# Pleurotus ostreatus PLEOSDRAFT_1088548 – Peptidase_S8 domain-containing protein

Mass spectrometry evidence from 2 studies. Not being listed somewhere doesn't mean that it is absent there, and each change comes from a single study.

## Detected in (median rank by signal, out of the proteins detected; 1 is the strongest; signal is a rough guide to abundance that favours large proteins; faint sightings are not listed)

cultured cells  rank 670 of 3500 (2 studies, 190 to 1100)

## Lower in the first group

xylose only vs glucose only as carbon source [Pleurotus ostreatus mycelium grown in submerged culture]: 5.3× (n=2)
70% glucose/30% xylose vs glucose only as carbon source [Pleurotus ostreatus mycelium grown in submerged culture]: 1.7× (n=2)
30% glucose/70% xylose vs glucose only as carbon source [Pleurotus ostreatus mycelium grown in submerged culture]: 3.4× (n=2)